== Zmat2, Zinc finger matrin-type protein 2, Mus musculus ==

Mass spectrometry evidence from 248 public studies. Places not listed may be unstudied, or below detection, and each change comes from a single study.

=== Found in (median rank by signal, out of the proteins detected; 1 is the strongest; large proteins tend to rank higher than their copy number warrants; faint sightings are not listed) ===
dentate gyrus granule cell layer  rank 690 of 3700 (1 study)
corpus callosum  rank 980 of 4500 (1 study)
forebrain excitatory neurons  rank 1300 of 4700 (1 study)
γδT17 cells  rank 1600 of 6100 (1 study)
fetal liver HSPCs  rank 1300 of 3800 (1 study)
retina  rank 1700 of 6000 (4 studies, 580 to 3500)
naive CD4+ T cells  rank 1600 of 4500 (1 study)
hematopoietic progenitor cells  rank 1900 of 6600 (1 study)
lymph node T cells  rank 2000 of 7000 (1 study)
hippocampal CA pyramidal cell layer  rank 1500 of 3800 (1 study)
Th17 cells  rank 1900 of 6000 (1 study)
activated splenocytes  rank 1800 of 5000 (1 study)
CGR8 cells  rank 2000 of 6000 (1 study)
naive CD8+ T cells  rank 1800 of 4700 (2 studies, 990 to 2500)
NSC-34 cells  rank 2100 of 6300 (1 study)
colon epithelium (Mus musculus with Citrobacter rodentium)  rank 2100 of 6300 (1 study)
CD4+ T cells  rank 2200 of 7100 (7 studies, 600 to 3500)
pancreatic cancer cells  rank 2200 of 7100 (1 study)
posterior presomitic mesoderm  rank 2400 of 7400 (1 study)
neural stem cells  rank 2200 of 6000 (2 studies, 1700 to 2700)
somites  rank 2500 of 7500 (1 study)
MH22a cells  rank 2400 of 6300 (1 study)
natural killer cells  rank 2000 of 4600 (2 studies, 1700 to 2300)
retinal progenitor cells  rank 2100 of 4700 (1 study)
bone marrow neutrophils  rank 1800 of 3400 (1 study)
anterior presomitic mesoderm  rank 2600 of 7500 (1 study)
N9 microglia  rank 2500 of 6300 (1 study)
cerebral cortex  rank 2600 of 6600 (5 studies, 1700 to 4300)
mast cells  rank 2600 of 6600 (1 study)
CD8+ T cells  rank 2600 of 6600 (13 studies, middle half 2200 to 3300)
pluripotent stem cells  rank 2700 of 7000 (1 study)
spinal cord stem cell cultures  rank 2800 of 7700 (1 study)
pancreatic epithelial cells  rank 2400 of 5400 (1 study)
IMG microglial cells  rank 2900 of 7700 (2 studies, 2200 to 3600)
microglia  rank 2700 of 6700 (6 studies, 1500 to 4700)
embryo  rank 2500 of 5700 (1 study)
embryonic cerebral cortex  rank 2600 of 6200 (2 studies, 2300 to 3000)
bone marrow inflammatory monocytes  rank 2800 of 6700 (1 study)
thymus  rank 3000 of 7900 (2 studies, 2800 to 3200)
T cells  rank 2800 of 6800 (2 studies, 2600 to 3100)
J774A.1 cells  rank 2600 of 5900 (1 study)
ovary  rank 3100 of 7900 (1 study)
embryonic stem cells  rank 2500 of 5300 (18 studies, middle half 2200 to 2900)
hippocampus  rank 2700 of 5900 (6 studies, 2100 to 4400)
neural retina  rank 2700 of 6200 (2 studies, 2000 to 3400)
spleen  rank 3200 of 8100 (7 studies, 2300 to 4600)
blood progenitor cells  rank 3200 of 8300 (1 study)
B cells  rank 2400 of 4700 (2 studies, 2300 to 2600)
preCFU-E bone marrow progenitors  rank 2300 of 4400 (1 study)
cortical GFP-negative cells  rank 2300 of 3900 (2 studies, 1900 to 2600)
muscle stem cells  rank 2800 of 5900 (2 studies, 2200 to 3300)
BMA3.1A7 cells  rank 2700 of 5500 (1 study)
Hepa 1-6 cells  rank 3200 of 7800 (1 study)
marginal zone B cells  rank 2500 of 4900 (1 study)
splenic marginal zone B cells  rank 2500 of 4900 (1 study)
tenocytes  rank 2900 of 6200 (1 study)
cortical astrocytes  rank 3000 of 6500 (1 study)
cortical neurons (Mus musculus with West Nile virus)  rank 2600 of 4800 (1 study)
femur  rank 2900 of 6200 (1 study)
olfactory bulb  rank 2700 of 5200 (2 studies, 1300 to 4000)
NIH-3T3 cells  rank 3100 of 6800 (2 studies, 2800 to 3300)
Hoxb8-derived macrophages  rank 2700 of 5100 (2 studies, 2400 to 2900)
preMegE bone marrow progenitors  rank 2400 of 4200 (1 study)
ML-1 cells  rank 3100 of 7000 (1 study)
cortical neurons  rank 2900 of 6000 (5 studies, 1400 to 3900)
intestinal crypts  rank 2400 of 4100 (1 study)
cardiomyocytes  rank 2800 of 5500 (1 study)
head  rank 2900 of 5800 (1 study)
cerebellum  rank 3100 of 6700 (4 studies, 2900 to 3300)
prefrontal cortex  rank 2900 of 5700 (2 studies, 2200 to 3500)
Hoxb8 progenitor cells  rank 2600 of 4800 (1 study)
cultured microglia  rank 3200 of 7000 (1 study)
neocortex  rank 2700 of 5100 (1 study)
forearm bone  rank 3100 of 6400 (1 study)
immortalized bone marrow-derived macrophages  rank 2700 of 4900 (2 studies, 2300 to 3200)
Ba/F3 cells  rank 2900 of 5300 (2 studies, 2800 to 2900)
RAW264.7 cells  rank 3100 of 6200 (1 study)
colon epithelial cells  rank 3300 of 6800 (3 studies, 2600 to 3600)
heart left ventricle  rank 2500 of 3900 (2 studies, 1800 to 3200)
splenic red pulp macrophages  rank 3200 of 6400 (1 study)
pancreas  rank 3600 of 7900 (1 study)
round spermatids  rank 3100 of 6100 (2 studies, 2400 to 3900)
Neuro-2a cells  rank 3400 of 7200 (2 studies, 2400 to 4500)
hepatoma cells  rank 3800 of 8600 (1 study)
embryonic fibroblasts  rank 3400 of 6700 (9 studies, middle half 2800 to 3700)
alveolar type 2 cells  rank 2500 of 3700 (1 study)
hepatocytes  rank 3000 of 5300 (2 studies, 2000 to 3900)
paw skin  rank 3400 of 6900 (2 studies, 2600 to 4300)
induced regulatory T cells  rank 2600 of 3800 (1 study)
bone marrow-derived macrophages  rank 3300 of 6300 (4 studies, 2200 to 3400)
striatum  rank 3700 of 7800 (3 studies, 3200 to 4500)
spleen B cells  rank 3300 of 5900 (2 studies, 2900 to 3700)
pelvis  rank 3300 of 6100 (1 study)
brain endothelial cells  rank 3200 of 5500 (1 study)
forebrain  rank 3800 of 7600 (1 study)
glomerulus  rank 3500 of 6200 (2 studies, 2800 to 4200)
gastruloids  rank 3200 of 5000 (1 study)
spermatogonia  rank 3400 of 5900 (2 studies, 2700 to 4200)
brain  rank 3900 of 7600 (10 studies, middle half 3500 to 4900)
lung  rank 3500 of 5700 (5 studies, 1300 to 6200)
blood myeloid cells  rank 3600 of 6000 (1 study)
kidney  rank 4200 of 8100 (4 studies, 2900 to 4900)
spermatocytes  rank 3900 of 7000 (1 study)
spinal cord neural stem cells  rank 3500 of 5400 (1 study)
liver  rank 3800 of 6400 (20 studies, middle half 3000 to 4200)
MutuDC cells  rank 3800 of 6400 (1 study)
diaphragm  rank 3700 of 6100 (1 study)
BV-2 cells  rank 3800 of 6200 (3 studies, 2800 to 3900)
MEF cells  rank 3500 of 5100 (1 study)
cytotoxic T cells  rank 4000 of 6700 (4 studies, 2500 to 4400)
peritoneal macrophages  rank 4100 of 6800 (1 study)
kidney glomerulus  rank 4600 of 8800 (1 study)
kidney tubules  rank 3900 of 6100 (2 studies, 3700 to 4100)
astrocytes  rank 4000 of 6200 (1 study)
C2C12 cells  rank 4300 of 7200 (1 study)
skeletal muscle  rank 4400 of 7500 (2 studies, 4200 to 4600)
hypothalamus  rank 4200 of 6700 (2 studies, 4100 to 4300)
spinal cord macrophages  rank 4700 of 8400 (1 study)
LLC cells  rank 3800 of 5500 (1 study)
neuroblastoma tumor  rank 4700 of 8200 (2 studies, 3800 to 5600)
fibroblasts  rank 4600 of 7900 (1 study)
embryo head  rank 4500 of 7400 (1 study)
colon  rank 5000 of 8800 (3 studies, 4100 to 5900)
Th2 cells  rank 4600 of 7200 (2 studies, 4100 to 5000)
testis  rank 5000 of 8600 (3 studies, 4000 to 5700)
liver sinusoidal endothelial cells  rank 4500 of 6500 (1 study)
intestinal epithelial cells  rank 4900 of 7300 (1 study)
primary neurons  rank 5600 of 9200 (1 study)
B16-F10 cells  rank 5100 of 7400 (1 study)
thoracic aorta  rank 5400 of 7900 (1 study)
MIN6 cells  rank 5800 of 8300 (1 study)

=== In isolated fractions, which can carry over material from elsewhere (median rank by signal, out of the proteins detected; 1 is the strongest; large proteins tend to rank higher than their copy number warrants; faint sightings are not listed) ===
embryonic stem cells, chromatin  rank 590 of 4900 (2 studies, 350 to 820)
pluripotent stem cells, chromatin  rank 880 of 5600 (1 study)
forebrain excitatory neurons, nucleus  rank 640 of 2100 (1 study)
embryonic stem cells, nucleus  rank 1200 of 6700 (1 study)

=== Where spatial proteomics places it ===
nucleus, non-chromatin  E14TG2a cells

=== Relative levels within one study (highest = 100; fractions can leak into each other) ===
microglia 100, cultured microglia 20, BV-2 cells 15
paw skin 100, dorsal spinal cord 21, dorsal root ganglion 20
cerebellum 100, frontal cortex 83, olfactory bulb 72, hippocampus 66, down to striatum 47

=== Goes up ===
splenic follicular B cells from mice, sorted and activated in culture with anti-IgM and IL-4 for 24 h; Myc knockout vs control: 2.3-fold (n=3)
immortalized mouse macrophages with CRISPR MARCKS knockout; LPS (24 h) vs untreated, in MARCKS knockout cells: 2.2-fold (n=3)
intestinal epithelial cells isolated from the colon of mice; wild-type Citrobacter rodentium infection vs uninfected: 1.6-fold (n=2)
right ventricle of mice; Pkp2 conditional knockout vs control: 1.5-fold (n=5)
sciatic nerve of 4-week-old female mice; spared nerve injury vs sham surgery, 14 days after: 1.6-fold (n=5)

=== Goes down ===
immortalized mouse embryonic fibroblasts; Clpp knockout vs control, both with non-targeting siRNA: quantified only in control (n=3)
immortalized mouse embryonic fibroblasts; Clpp knockout plus Lonp1 knockdown vs control: quantified only in control (n=3)
mouse EPP2 pancreatic cancer cells with doxycycline-induced Cas9; Ctu1 knockout vs control, both with 50 nM rapamycin: 1.7-fold (n=5)
mouse EPP2 pancreatic cancer cells with doxycycline-induced Cas9; 50 nM rapamycin (40 h) vs DMSO in Ctu1 knockout cells: 1.6-fold (n=5)
neutrophils differentiated from mouse Hoxb8 cells for 4 days vs mouse Hoxb8 cell-derived progenitors, before differentiation; day 4 neutrophils vs day 0 progenitors, control cells: 3.1-fold (n=3)
cultured primary mouse mast cells; IgE, IL-4 and IL-33 vs untreated: 1.7-fold (n=4)
CD11b-positive microglia isolated from cerebrum of mice; APP NL-G-F knock-in vs wild type, 12 months old: 1.8-fold (n=3)
primary hepatocytes isolated from liver of adult male C57BL/6NTac mice and 2D-cultured vs liver of adult male C57BL/6NTac mice; 24 h 2D culture of primary hepatocytes vs whole liver: 1.7-fold (n=8)

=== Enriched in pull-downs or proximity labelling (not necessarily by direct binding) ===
streptavidin pull-downs of EdU-labelled DNA-bound proteins from murine polyomavirus-infected C57 mouse embryonic fibroblasts; EdU pulse-chase (2 h) vs DMSO control with 2 h chase: quantified only in Chase EdU (n=5)
streptavidin pull-downs of biotinylated proteins from S-phase synchronized mouse NIH3T3 cells; MCM2-TurboID pull-down vs control: quantified only in MCM2 (n=2)
streptavidin pull-downs of biotinylated proteins from S-phase synchronized mouse NIH3T3 cells; POLE3-TurboID pull-down vs control: quantified only in POLE3 (n=2)
streptavidin pull-downs of biotinylated proteins from S-phase synchronized mouse NIH3T3 cells; POLE4-TurboID pull-down vs control: quantified only in POLE4 (n=2)

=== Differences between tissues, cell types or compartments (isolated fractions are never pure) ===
Mus musculus; dentate gyrus granule cells vs CA pyramidal cells: 2.9-fold higher (n=2)
Mus musculus; kidney vs brain: 1.6-fold lower (n=2)
Mus musculus; liver vs brain: 1.6-fold lower (n=2)
Mus musculus nuclear extract; lung vs liver, ZT7: 2-fold lower (n=3)